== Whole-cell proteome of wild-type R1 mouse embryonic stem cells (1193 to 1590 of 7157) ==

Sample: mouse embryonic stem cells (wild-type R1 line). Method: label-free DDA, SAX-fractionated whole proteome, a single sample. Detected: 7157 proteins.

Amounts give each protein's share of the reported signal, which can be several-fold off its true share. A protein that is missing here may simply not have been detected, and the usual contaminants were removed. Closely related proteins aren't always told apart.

rank,gene,share (%)
1193,Snrpa,0.015
1194,Pola1,0.015
1195,Macroh2a2,0.015
1196,Prpf6,0.015
1197,Polr2e,0.015
1198,Prpsap1,0.015
1199,Thoc2,0.015
1200,Ndufs3,0.015
1201,Rrp1b,0.015
1202,Tomm34,0.015
1203,Msto1,0.015
1204,Ik,0.015
1205,Ap2m1,0.015
1206,Dnttip2,0.015
1207,Luc7l,0.015
1208,Rnps1,0.015
1209,Plk1,0.015
1210,Sbds,0.015
1211,Lmnb2,0.015
1212,Macroh2a1,0.015
1213,Vat1,0.015
1214,Arid1a,0.015
1215,Aldh9a1,0.015
1216,Gcat,0.015
1217,Pdap1,0.015
1218,Nmt2,0.015
1219,Mcts1,0.015
1220,Cbr1,0.015
1221,Exoc4,0.015
1222,Suz12,0.015
1223,Bcap31,0.015
1224,Tbrg4,0.014
1225,Jarid2,0.014
1226,Agps,0.014
1227,Arhgef1,0.014
1228,Znf207,0.014
1229,Atp5mf,0.014
1230,Zw10,0.014
1231,Xpo4,0.014
1232,Oga,0.014
1233,Wdr18,0.014
1234,Csnk2b,0.014
1235,Ddx10,0.014
1236,Trmt112,0.014
1237,Ndufa9,0.014
1238,Polr1a,0.014
1239,Ddx20,0.014
1240,Sec24c,0.014
1241,Eif2b5,0.014
1242,Pcm1,0.014
1243,Bysl,0.014
1244,Orc3,0.014
1245,Urb2,0.014
1246,Vps29,0.014
1247,Bclaf1,0.014
1248,Tubg1,0.014
1249,Ube3a,0.014
1250,Rbm27,0.014
1251,Rcn1,0.014
1252,Alpl,0.014
1253,Ythdf3,0.014
1254,Snrpg,0.014
1255,Spag7,0.014
1256,Clta,0.014
1257,Usp4,0.014
1258,Srsf10,0.014
1259,Copg2,0.014
1260,Nisch,0.014
1261,Trim71,0.014
1262,Rab11b,0.014
1263,Baz2a,0.014
1264,Faf1,0.014
1265,Epha2,0.014
1266,Eif2d,0.014
1267,Sec61b,0.014
1268,Gtpbp1,0.014
1269,Hnrnpul1,0.014
1270,Pum1,0.014
1271,Ppp1r8,0.014
1272,Cyrib,0.014
1273,Pyst3,0.014
1274,Dhx8,0.014
1275,Cdk11b,0.014
1276,Dctn1,0.013
1277,Hibadh,0.013
1278,Cdc16,0.013
1279,Tial1,0.013
1280,Timm44,0.013
1281,Serpinb6,0.013
1282,Rpap3,0.013
1283,Carm1,0.013
1284,Sec23ip,0.013
1285,Rbm28,0.013
1286,Nup43,0.013
1287,Zc3hc1,0.013
1288,Pak2,0.013
1289,Rrs1,0.013
1290,Gid8,0.013
1291,Smyd5,0.013
1292,Copz1,0.013
1293,Dnaaf5,0.013
1294,Zc3h15,0.013
1295,Vps26a,0.013
1296,Kpna6,0.013
1297,Emc8,0.013
1298,Nup88,0.013
1299,Mre11,0.013
1300,Hdac2,0.013
1301,Dicer1,0.013
1302,Lypla1,0.013
1303,Atp1b1,0.013
1304,Pold2,0.013
1305,Noc3l,0.013
1306,Ap3d1,0.013
1307,Ncaph,0.013
1308,Sgta,0.013
1309,Rnh1,0.013
1310,Rfc3,0.013
1311,Ankhd1,0.013
1312,Ppp5c,0.013
1313,Itga6,0.013
1314,Ptpa,0.013
1315,Fanci,0.013
1316,Skic3,0.013
1317,Dppa4,0.013
1318,Stk24,0.013
1319,Dap3,0.013
1320,Clns1a,0.013
1321,Myg1,0.013
1322,Tbcb,0.013
1323,Cpsf2,0.013
1324,Top3b,0.013
1325,Yes1,0.013
1326,Cdh1,0.013
1327,Etfb,0.013
1328,Nudcd1,0.012
1329,Prim2,0.012
1330,Acads,0.012
1331,Txndc5,0.012
1332,Gins4,0.012
1333,Septin1,0.012
1334,Nhp2,0.012
1335,Nup54,0.012
1336,Cmpk1,0.012
1337,Polr1b,0.012
1338,Nup50,0.012
1339,Acy1,0.012
1340,Ints1,0.012
1341,Pc,0.012
1342,Ctnnbl1,0.012
1343,Msmo1,0.012
1344,Eif2b4,0.012
1345,Nomo1,0.012
1346,LRWD1,0.012
1347,Txnl4a,0.012
1348,Ppa2,0.012
1349,Noc2l,0.012
1350,Rbpms,0.012
1351,Wbp11,0.012
1352,Lamc1,0.012
1353,Trip13,0.012
1354,Cat,0.012
1355,Gcna,0.012
1356,Scpep1,0.012
1357,Wdr47,0.012
1358,Thada,0.012
1359,Emg1,0.012
1360,Chd1,0.012
1361,Mrps9,0.012
1362,Sh3gl1,0.012
1363,Pcid2,0.012
1364,Pfdn2,0.012
1365,Mettl16,0.012
1366,Timm13,0.012
1367,Ube2o,0.012
1368,Glyr1,0.012
1369,Aatf,0.012
1370,Eif2b1,0.012
1371,Dhx38,0.012
1372,Tpd52,0.012
1373,Myo1c,0.012
1374,Mta1,0.012
1375,Prpsap2,0.012
1376,Jup,0.012
1377,Crkl,0.012
1378,Sar1a,0.012
1379,Rab2a,0.012
1380,Rcl1,0.012
1381,Vac14,0.012
1382,Srrm1,0.012
1383,Pdlim1,0.012
1384,Bccip,0.012
1385,Pdcd6,0.012
1386,Cisd1,0.012
1387,Ugdh,0.012
1388,Nacc1,0.012
1389,Tasor,0.012
1390,Gnpat,0.012
1391,Lactb2,0.012
1392,Csnk1a1,0.012
1393,Bola2,0.012
1394,Hectd1,0.012
1395,Ube3c,0.012
1396,Vrk1,0.012
1397,Acadm,0.012
1398,Ccnb1,0.012
1399,Rad23a,0.012
1400,Cks2,0.012
1401,Utp25,0.012
1402,Rac1,0.012
1403,Wdr74,0.012
1404,Fbxo15,0.012
1405,Sf3a2,0.011
1406,Sumo1,0.011
1407,Nploc4,0.011
1408,Lsm4,0.011
1409,Adi1,0.011
1410,Mtmr7,0.011
1411,Tsnax,0.011
1412,Pdcd5,0.011
1413,Dcaf1,0.011
1414,Galk1,0.011
1415,Exosc7,0.011
1416,Irf2bpl,0.011
1417,Cttn,0.011
1418,Sephs1,0.011
1419,Rab5a,0.011
1420,Get4,0.011
1421,Pou5f1,0.011
1422,Ncln,0.011
1423,Dctn2,0.011
1424,Sfxn1,0.011
1425,Celf1,0.011
1426,Clpp,0.011
1427,Swi5,0.011
1428,Opa1,0.011
1429,Ehd4,0.011
1430,Fkbp9,0.011
1431,Cyp51a1,0.011
1432,Gbf1,0.011
1433,Ppan,0.011
1434,Gtf2e2,0.011
1435,Fam169a,0.011
1436,Klhdc4,0.011
1437,Btf3l4,0.011
1438,Anxa2,0.011
1439,Dock6,0.011
1440,Tsfm,0.011
1441,Scfd1,0.011
1442,Pacsin2,0.011
1443,Nudt5,0.011
1444,Nol9,0.011
1445,Gabpa,0.011
1446,Gna11,0.011
1447,Pfdn6,0.011
1448,Alad,0.011
1449,Tiprl,0.011
1450,Kif15,0.011
1451,Samm50,0.011
1452,Gfus,0.011
1453,Clasp1,0.011
1454,Lss,0.011
1455,Rsu1,0.011
1456,Ints4,0.011
1457,Colgalt1,0.011
1458,Kif2c,0.011
1459,Riox2,0.011
1460,Wdr46,0.011
1461,Urod,0.011
1462,Gtf2f1,0.011
1463,Drg2,0.011
1464,Sar1b,0.011
1465,Paf1,0.011
1466,Dnm2,0.011
1467,Ptpn6,0.011
1468,Bpnt1,0.011
1469,Pgm1,0.011
1470,Erlin2,0.011
1471,Sf3b4,0.011
1472,Smarcb1,0.011
1473,Nudcd2,0.011
1474,Mdc1,0.011
1475,Hadhb,0.011
1476,Memo1,0.011
1477,Kif22,0.011
1478,Pin4,0.011
1479,Dnajc9,0.011
1480,Rab10,0.011
1481,Ufm1,0.011
1482,Safb2,0.011
1483,Mtor,0.011
1484,Myo1b,0.011
1485,Cope,0.011
1486,Papola,0.011
1487,Nudt16l1,0.011
1488,Cyc1,0.011
1489,Crlf3,0.011
1490,Zpr1,0.011
1491,Trim24,0.011
1492,Atrx,0.011
1493,Cdc42,0.01
1494,Wdr82,0.01
1495,Ptpn23,0.01
1496,Nop9,0.01
1497,Mtdh,0.01
1498,Eif4e2,0.01
1499,Mga,0.01
1500,Ddx3y,0.01
1501,Arl6ip5,0.01
1502,Ddx56,0.01
1503,Rpp30,0.01
1504,Mob1a/Mob1b,0.01
1505,Tbc1d15,0.01
1506,Suclg2,0.01
1507,Hebp1,0.01
1508,Dync1i2,0.01
1509,Washc4,0.01
1510,Mpi,0.01
1511,Fam50a,0.01
1512,Ddx54,0.01
1513,Tln2,0.01
1514,Acaa1a/Acaa1b,0.01
1515,Arl8a,0.01
1516,Plcg1,0.01
1517,Ubqln4,0.01
1518,Nt5c2,0.01
1519,Eps15l1,0.01
1520,Plpbp,0.01
1521,Son,0.01
1522,Atp6v1c1,0.01
1523,Eras,0.01
1524,Crip2,0.01
1525,Rpl22l1,0.01
1526,Lig3,0.01
1527,Tomm22,0.01
1528,Ercc6l,0.01
1529,Anxa7,0.01
1530,Mnat1,0.01
1531,Nfatc2ip,0.01
1532,Acad9,0.01
1533,Chtop,0.01
1534,Pals2,0.01
1535,Bax,0.01
1536,Kdm5b,0.01
1537,Tpx2,0.01
1538,Cnot10,0.01
1539,Polr1e,0.01
1540,Igf2r,0.01
1541,Lire1,0.01
1542,Impa2,0.01
1543,Pcyox1,0.01
1544,Mmut,0.01
1545,Usp47,0.01
1546,Nif3l1,0.01
1547,Gnl2,0.0099
1548,Fth1,0.0099
1549,Prkci,0.0098
1550,Glul,0.0098
1551,Cotl1,0.0098
1552,Cd2ap,0.0098
1553,Cpne3,0.0098
1554,Pipox,0.0098
1555,Pdk1,0.0098
1556,Ppm1b,0.0098
1557,Cip2a,0.0098
1558,Nob1,0.0098
1559,Vasp,0.0097
1560,Usp39,0.0097
1561,Utp3,0.0097
1562,Rab1b,0.0097
1563,Arhgef2,0.0097
1564,Snx3,0.0097
1565,Timm50,0.0097
1566,Mix23,0.0097
1567,Asah1,0.0097
1568,Bckdhb,0.0097
1569,Cops8,0.0097
1570,Cdk12,0.0096
1571,Srbd1,0.0096
1572,Cnot9,0.0096
1573,Rnf2,0.0096
1574,Mvp,0.0096
1575,Dimt1,0.0096
1576,Arih1,0.0096
1577,Orc1,0.0096
1578,Surf4,0.0096
1579,Pir,0.0096
1580,Mapk14,0.0095
1581,Grhpr,0.0095
1582,Orc4,0.0095
1583,Sun1,0.0095
1584,Atp1b3,0.0095
1585,Washc5,0.0095
1586,Ckap4,0.0095
1587,Adnp,0.0095
1588,Prdx3,0.0095
1589,Denr,0.0095
1590,Tra2a,0.0095